Whole-cell proteome of the human NB4 acute promyelocytic leukemia cell line [1-498 of 5976]

NB4 is a human acute promyelocytic leukemia line driven by the PML-RARA fusion. It resembles promyelocytes, an early stage of granulocyte development. Whole-cell lysates of cultured cells were analysed by label-free shotgun proteomics as part of an AML cell line panel.

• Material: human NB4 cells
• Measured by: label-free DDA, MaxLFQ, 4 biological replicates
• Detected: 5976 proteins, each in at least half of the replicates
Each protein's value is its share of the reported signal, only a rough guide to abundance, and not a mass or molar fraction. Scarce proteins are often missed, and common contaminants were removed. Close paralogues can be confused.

rank	gene name	accession	abundance (%)
1	ACTG1	P63261	1.5
2	HSP90AB1	P08238	1.1
3	HSPD1	P10809	1.1
4	EEF1A1/EEF1A1P5	P68104	1
5	H2BC4/H2BC12/H2BC12L/…	P62807	0.98
6	MPO	P05164	0.98
7	H2AC18/H2AC20	Q6FI13	0.93
8	GAPDH	P04406	0.9
9	CALR	P27797	0.87
10	ENO1	P06733	0.84
11	HSPA8	P11142	0.78
12	MYH9	P35579	0.75
13	TUBA1B	P68363	0.69
14	TUBB	P07437	0.64
15	NCL	P19338	0.61
16	HSP90B1	P14625	0.6
17	ALDOA	P04075	0.59
18	HNRNPA2B1	P22626	0.58
19	PPIA	P62937	0.58
20	P4HB	P07237	0.57
21	PGK1	P00558	0.53
22	LCP1	P13796	0.51
23	HSPA5	P11021	0.5
24	FLNA	P21333	0.5
25	CFL1	P23528	0.48
26	MSN	P26038	0.48
27	H4C1	P62805	0.47
28	H1-2	P16403	0.46
29	PKM	P14618	0.43
30	TPI1	P60174	0.42
31	VIM	P08670	0.41
32	LDHB	P07195	0.4
33	FASN	P49327	0.4
34	HSP90AA1	P07900	0.39
35	VCP	P55072	0.38
36	PDIA3	P30101	0.37
37	EEF2	P13639	0.36
38	FSCN1	Q16658	0.36
39	LDHA	P00338	0.34
40	MDH2	P40926	0.34
41	HNRNPK	P61978	0.33
42	AHNAK	Q09666	0.32
43	PRKDC	P78527	0.3
44	HNRNPU	Q00839	0.29
45	TKT	P29401	0.29
46	HNRNPM	P52272	0.27
47	NPM1	P06748	0.26
48	LRPPRC	P42704	0.26
49	TMSB4X	P62328	0.26
50	LMNB1	P20700	0.25
51	GSN	P06396	0.25
52	HSPA9	P38646	0.24
53	HNRNPA1	P09651	0.23
54	H3C15	Q71DI3	0.23
55	LGALS1	P09382	0.23
56	ILF3	Q12906	0.22
57	TPM3	P06753	0.22
58	PRDX1	Q06830	0.22
59	STIP1	P31948	0.22
60	RAN	P62826	0.21
61	H1-5	P16401	0.21
62	CORO1A	P31146	0.2
63	RPS27A	P62979	0.2
64	PFN1	P07737	0.2
65	PGAM1	P18669	0.2
66	PDIA4	P13667	0.2
67	EEF1G	P26641	0.2
68	CCT2	P78371	0.2
69	ATP5F1B	P06576	0.2
70	CCT8	P50990	0.2
71	ACTN4	O43707	0.19
72	HNRNPC	P07910	0.19
73	PTMA	P06454	0.19
74	ATP5F1A	P25705	0.19
75	RPS4X	P62701	0.18
76	YWHAZ	P63104	0.18
77	RPS3A	P61247	0.18
78	XRCC6	P12956	0.18
79	RPN1	P04843	0.17
80	YWHAE	P62258	0.17
81	GANAB	Q14697	0.17
82	RPL3	P39023	0.17
83	UBA1	P22314	0.17
84	EIF4A1	P60842	0.17
85	PDIA6	Q15084	0.17
86	CCT3	P49368	0.17
87	CLTC	Q00610	0.17
88	MCM3	P25205	0.17
89	TCP1	P17987	0.17
90	NME2	P22392	0.17
91	HNRNPL	P14866	0.17
92	CCT4	P50991	0.17
93	MOB4	Q9Y3A3	0.16
94	CCT5	P48643	0.16
95	DHX9	Q08211	0.16
96	DDX5	P17844	0.16
97	CCT6A	P40227	0.16
98	CLIC1	O00299	0.16
99	PCBP1	Q15365	0.16
100	XRCC5	P13010	0.16
101	MCM6	Q14566	0.16
102	SET	Q01105	0.16
103	HNRNPH1	P31943	0.16
104	HMGB1/HMGB1P1	P09429	0.16
105	SLC25A6	P12236	0.15
106	PARK7	Q99497	0.15
107	CALM1	E7EMB3	0.15
108	RPS3	P23396	0.15
109	CSE1L	P55060	0.15
110	EIF5A/EIF5AL1	P63241	0.15
111	PABPC1	P11940	0.15
112	PCNA	P12004	0.15
113	KPNB1	Q14974	0.14
114	CANX	P27824	0.14
115	SERBP1	Q8NC51	0.14
116	RPL4	P36578	0.14
117	ARHGDIB	P52566	0.14
118	HADHA	P40939	0.14
119	HNRNPD	Q14103	0.14
120	TLN1	Q9Y490	0.14
121	PEBP1	P30086	0.14
122	HSPE1	P61604	0.14
123	PA2G4	Q9UQ80	0.14
124	TRIM28	Q13263	0.14
125	PARP1	P09874	0.14
126	CCT7	Q99832	0.14
127	RPL6	Q02878	0.14
128	RPS2	P15880	0.14
129	RBBP4	Q09028	0.14
130	LMNA	P02545	0.13
131	ACTN1	P12814	0.13
132	YWHAG	P61981	0.13
133	SFPQ	P23246	0.13
134	SYNCRIP	O60506	0.13
135	RACK1	P63244	0.13
136	ANPEP	P15144	0.13
137	PTBP1	P26599	0.13
138	DYNC1H1	Q14204	0.13
139	HSPH1	Q92598	0.13
140	TXN	P10599	0.13
141	SND1	Q7KZF4	0.13
142	MCM7	P33993	0.13
143	TUBB4B	P68371	0.12
144	MTHFD1	P11586	0.12
145	MCM4	P33991	0.12
146	EIF3A	Q14152	0.12
147	RPL12	P30050	0.12
148	IMMT	Q16891	0.12
149	RPLP2	P05387	0.12
150	HSPA1A	V9GZ37	0.12
151	TALDO1	P37837	0.12
152	DDX39B	Q13838	0.12
153	IQGAP1	P46940	0.12
154	ANXA2/ANXA2P2	P07355	0.12
155	ERP29	P30040	0.12
156	PRDX3	P30048	0.12
157	H2AC11/H2AC14/H2AC12/…	P0C0S8	0.12
158	PRDX6	P30041	0.12
159	HNRNPR	O43390	0.12
160	RPS5	P46782	0.12
161	RPL7A	P62424	0.11
162	RPLP0/RPLP0P6	P05388	0.11
163	PRG2	P13727	0.11
164	SSB	P05455	0.11
165	TXNDC5	Q8NBS9	0.11
166	MATR3	A8MXP9	0.11
167	GPI	P06744	0.11
168	PHB1	P35232	0.11
169	NASP	P49321	0.11
170	STMN1	P16949	0.11
171	GCN1	Q92616	0.11
172	PLEC	Q15149	0.11
173	DDX21	Q9NR30	0.11
174	RPSA	P08865	0.11
175	RPL10A	P62906	0.11
176	SNRNP200	O75643	0.11
177	TUFM	P49411	0.11
178	RPL17	P18621	0.11
179	MCM5	P33992	0.11
180	RPS19	P39019	0.11
181	RPL5	P46777	0.11
182	PTGES3	Q15185	0.11
183	RPL7	P18124	0.11
184	YWHAB	P31946	0.1
185	IMPDH2	P12268	0.1
186	ACTC1/ACTA1	P68032	0.1
187	DNAJA1	P31689	0.1
188	NONO	Q15233	0.1
189	RPS9	P46781	0.1
190	MCM2	P49736	0.1
191	SOD1	P00441	0.1
192	CAD	P27708	0.1
193	UBE2N	P61088	0.1
194	RPL8	P62917	0.1
195	SF3B1	O75533	0.1
196	VDAC2	P45880	0.1
197	SHMT2	P34897	0.1
198	PPP2R1A	P30153	0.1
199	ATP1A1	P05023	0.1
200	NUMA1	Q14980	0.1
201	WDR1	O75083	0.1
202	TAGLN2	P37802	0.099
203	RPL15	P61313	0.098
204	GSTP1	P09211	0.096
205	TMPO	P42166	0.096
206	ANP32A	P39687	0.096
207	EZR	P15311	0.095
208	HYOU1	Q9Y4L1	0.095
209	PPIB	P23284	0.095
210	EIF4G1	Q04637	0.095
211	DNMT1	P26358	0.094
212	HNRNPA3	P51991	0.094
213	PRKCSH	P14314	0.093
214	IPO5	O00410	0.093
215	ESYT1	Q9BSJ8	0.092
216	H2AZ2/H2AZ1	Q71UI9	0.091
217	RPL11	P62913	0.091
218	YBX1	P67809	0.09
219	ATIC	P31939	0.09
220	EPRS1	P07814	0.09
221	HMGB2	P26583	0.089
222	AARS1	P49588	0.089
223	ACTR3	P61158	0.089
224	PGD	P52209	0.089
225	ACLY	P53396	0.087
226	PAICS	P22234	0.086
227	TPR	P12270	0.086
228	MYL6	P60660	0.085
229	RBMX	P38159	0.085
230	TPT1	P13693	0.084
231	ATP2A2	P16615	0.084
232	EEF1D	P29692	0.084
233	RPS13	P62277	0.084
234	CAPG	P40121	0.084
235	RPS6	P62753	0.084
236	ZYX	Q15942	0.083
237	EEF1B2	P24534	0.082
238	SUPT16H	Q9Y5B9	0.082
239	ANXA6	E5RK69	0.082
240	DARS1	P14868	0.082
241	HADHB	P55084	0.081
242	TFRC	P02786	0.081
243	RPS7	P62081	0.08
244	EIF3B	P55884	0.08
245	DDX3X	O00571	0.08
246	RPL18	Q07020	0.08
247	KHSRP	Q92945	0.08
248	RPS10-NUDT3	S4R435	0.08
249	GTF2I	P78347	0.079
250	SPTAN1	Q13813	0.079
251	GLUD1	P00367	0.077
252	PSMD2	Q13200	0.077
253	RANBP2	P49792	0.076
254	RPS18	P62269	0.076
255	RUVBL1	Q9Y265	0.076
256	S100A11	P31949	0.076
257	TOP2B	Q02880	0.075
258	FUS	P35637	0.075
259	DDX17	Q92841	0.075
260	HSPA4	P34932	0.075
261	DUT	P33316	0.075
262	PRPF8	Q6P2Q9	0.075
263	SF3B3	Q15393	0.075
264	FUBP1	Q96AE4	0.075
265	XPO1	O14980	0.075
266	RNH1	P13489	0.074
267	CAND1	Q86VP6	0.074
268	RBBP7	Q16576	0.074
269	TOP1	P11387	0.074
270	NUDC	Q9Y266	0.073
271	PCBP2	Q15366	0.073
272	RAVER1	Q8IY67	0.073
273	RPS11	P62280	0.073
274	RPS8	P62241	0.073
275	IDH2	P48735	0.072
276	ILF2	Q12905	0.072
277	HNRNPUL2	Q1KMD3	0.072
278	NAP1L1	P55209	0.072
279	PHB2	Q99623	0.071
280	RPN2	P04844	0.071
281	BANF1	O75531	0.071
282	MIF	P14174	0.07
283	CHD4	Q14839	0.07
284	RPL13	P26373	0.07
285	SMC3	Q9UQE7	0.07
286	YWHAQ	P27348	0.07
287	AHCY	P23526	0.07
288	RPL26	P61254	0.07
289	DHX15	O43143	0.07
290	SRSF1	Q07955	0.07
291	RPS12	P25398	0.07
292	IGF2BP1	Q9NZI8	0.07
293	LAP3	P28838	0.07
294	CAP1	Q01518	0.069
295	ARHGDIA	P52565	0.069
296	HNRNPF	P52597	0.069
297	AK2	P54819	0.069
298	HNRNPA0	Q13151	0.068
299	CAT	P04040	0.068
300	HSPB1	P04792	0.068
301	FKBP4	Q02790	0.067
302	SLC3A2	P08195	0.067
303	SF3B2	Q13435	0.067
304	NUP210	Q8TEM1	0.067
305	GOT2	P00505	0.067
306	HMGA1	P17096	0.067
307	EIF3C/EIF3CL	Q99613	0.067
308	RANBP1	P43487	0.066
309	SPTBN1	Q01082	0.066
310	YARS1	P54577	0.066
311	MKI67	P46013	0.066
312	PNP	P00491	0.066
313	RPS25	P62851	0.065
314	EIF4B	P23588	0.065
315	PPA1	Q15181	0.065
316	RPL27A	P46776	0.065
317	RPL24	P83731	0.065
318	FH	P07954	0.065
319	MAP4	E7EVA0	0.065
320	ST13/ST13P5	P50502	0.065
321	GDI2	P50395	0.064
322	CAPZB	P47756	0.064
323	PYGL	P06737	0.063
324	FMC1/LUC7L2	Q96HJ9	0.063
325	RHOA	P61586	0.063
326	TARS1	P26639	0.063
327	CDC37	Q16543	0.063
328	ALYREF	Q86V81	0.063
329	PAK2	Q13177	0.062
330	PSIP1	O75475	0.062
331	RPL19	P84098	0.062
332	PDCD6IP	Q8WUM4	0.062
333	GBE1	Q04446	0.062
334	STOML2	Q9UJZ1	0.061
335	HNRNPDL	O14979	0.061
336	INPP5D	Q92835	0.061
337	RPS20	P60866	0.061
338	SLC25A3	Q00325	0.061
339	RPS14	P62263	0.061
340	SRSF7	Q16629	0.061
341	HDGF	P51858	0.06
342	RPL23A	P62750	0.06
343	PRPF19	Q9UMS4	0.06
344	OLA1	Q9NTK5	0.06
345	APEX1	P27695	0.059
346	COPA	P53621	0.059
347	RPL18A	Q02543	0.059
348	CS	O75390	0.058
349	GART	P22102	0.058
350	VDAC1	P21796	0.058
351	PSME1	Q06323	0.058
352	THRAP3	Q9Y2W1	0.058
353	EIF5B	O60841	0.058
354	EIF2S3/EIF2S3B	P41091	0.058
355	EFTUD2	Q15029	0.058
356	GNAI2	P04899	0.058
357	CACYBP	Q9HB71	0.057
358	KARS1	Q15046	0.057
359	ALDH18A1	P54886	0.057
360	RCC2	Q9P258	0.057
361	RPL10	P27635	0.057
362	CNBP	P62633	0.057
363	FLNB	O75369	0.057
364	PGM2	Q96G03	0.056
365	IARS1	P41252	0.056
366	DDX1	Q92499	0.056
367	LASP1	Q14847	0.056
368	ARPC1B	O15143	0.056
369	TPM4	P67936	0.056
370	SDHA	P31040	0.055
371	GARS1	P41250	0.055
372	MARS1	P56192	0.055
373	SMC1A	Q14683	0.055
374	SRSF3	P84103	0.055
375	NOP56	O00567	0.055
376	RPL23	P62829	0.055
377	RAB7A	P51149	0.055
378	SRRT	Q9BXP5	0.055
379	ARF1	P84077	0.055
380	RPS16	P62249	0.055
381	C1QBP	Q07021	0.055
382	NAPA	P54920	0.054
383	HCLS1	P14317	0.054
384	SUB1	P53999	0.054
385	EIF3G	O75821	0.054
386	QARS1	P47897	0.054
387	LRRC59	Q96AG4	0.054
388	HSD17B10	Q99714	0.053
389	DDOST	P39656	0.053
390	MDH1	P40925	0.052
391	ELAVL1	Q15717	0.052
392	RUVBL2	Q9Y230	0.052
393	RAP1B/RAP1BL	P61224	0.052
394	ANXA1	P04083	0.052
395	IQGAP2	Q13576	0.052
396	G6PD	P11413	0.052
397	TPP2	P29144	0.052
398	SF3A1	Q15459	0.052
399	PPP1CA	P62136	0.051
400	GMPS	P49915	0.051
401	CDC42	P60953	0.051
402	PPM1G	O15355	0.051
403	PSMA5	P28066	0.051
404	PSMD1	Q99460	0.051
405	VPS35	Q96QK1	0.051
406	FERMT3	Q86UX7	0.051
407	MSH6	P52701	0.051
408	PRDX4	Q13162	0.05
409	NOLC1	Q14978	0.05
410	CBX3	Q13185	0.05
411	RPS21	P63220	0.05
412	RALY	Q9UKM9	0.05
413	SAE1	Q9UBE0	0.05
414	EIF4H	Q15056	0.05
415	HNRNPH3	P31942	0.05
416	MAN2B1	O00754	0.05
417	FBL	P22087	0.05
418	RPL9	P32969	0.05
419	NOP58	Q9Y2X3	0.05
420	DIAPH1	O60610	0.049
421	TTLL12	Q14166	0.049
422	FEN1	P39748	0.049
423	ARPC2	O15144	0.049
424	BASP1	P80723	0.049
425	EIF3I	Q13347	0.049
426	GNB1	P62873	0.048
427	RAB11A	P62491	0.048
428	SRP14	P37108	0.048
429	RPLP1	P05386	0.048
430	BSG	P35613	0.048
431	RPS15A	P62244	0.048
432	PDS5A	Q29RF7	0.048
433	DLD	P09622	0.048
434	ACTR2	P61160	0.048
435	H1-3	P16402	0.048
436	MTPN	P58546	0.047
437	PSMD11	O00231	0.047
438	SLC1A5	Q15758	0.047
439	HDLBP	Q00341	0.047
440	RPL13A	P40429	0.046
441	PSMA7	O14818	0.046
442	SSRP1	Q08945	0.046
443	CTSC	P53634	0.046
444	NSUN2	Q08J23	0.046
445	SRRM2	Q9UQ35	0.046
446	CALU	O43852	0.046
447	ACIN1	S4R3H4	0.046
448	PSMA1	P25786	0.046
449	EIF3L	Q9Y262	0.045
450	ASS1	P00966	0.045
451	MAT2A	P31153	0.045
452	SP100	P23497	0.045
453	RAC2	P15153	0.045
454	TOP2A	P11388	0.045
455	RANGAP1	P46060	0.045
456	KHDRBS1	Q07666	0.045
457	UBE2L3	P68036	0.045
458	RAB1A	P62820	0.045
459	COX4I1	P13073	0.045
460	NUP93	Q8N1F7	0.045
461	GSTO1	P78417	0.044
462	PHGDH	O43175	0.044
463	ACAT1	P24752	0.044
464	GLRX3	O76003	0.044
465	DDB1	Q16531	0.044
466	KPNA2	P52292	0.044
467	COPG1	Q9Y678	0.044
468	COPB1	P53618	0.044
469	PTPN6	P29350	0.044
470	CAPZA1	P52907	0.044
471	H3-7	Q5TEC6	0.043
472	ATAD3A	Q9NVI7	0.043
473	RPS17	P08708	0.043
474	FARSB	Q9NSD9	0.043
475	VAMP8	Q9BV40	0.043
476	SRSF6	Q13247	0.043
477	AHSA1	O95433	0.043
478	EIF4A3	P38919	0.043
479	EIF2S2	P20042	0.043
480	ABCE1	P61221	0.043
481	CHCHD3	Q9NX63	0.043
482	MACROH2A1	O75367	0.043
483	SMARCA5	O60264	0.043
484	VARS1	P26640	0.043
485	EIF2S1	P05198	0.042
486	HMGN3	Q15651	0.042
487	VAPA	Q9P0L0	0.042
488	PRDX2	P32119	0.042
489	ETFA	P13804	0.042
490	KTN1	Q86UP2	0.042
491	HNRNPAB	Q99729	0.042
492	MYL12A	P19105	0.042
493	PSAP	P07602	0.042
494	NNT	Q13423	0.042
495	ARHGEF2	Q92974	0.041
496	BAZ1B	Q9UIG0	0.041
497	ACO2	Q99798	0.041
498	RPS26/RPS26P11	P62854	0.041

Myeloperoxidase, the main enzyme of promyelocyte azurophil granules, is among the most abundant proteins, matching the promyelocytic stage. ER chaperones such as calreticulin and endoplasmin are also prominent, as expected for cells making large amounts of granule proteins.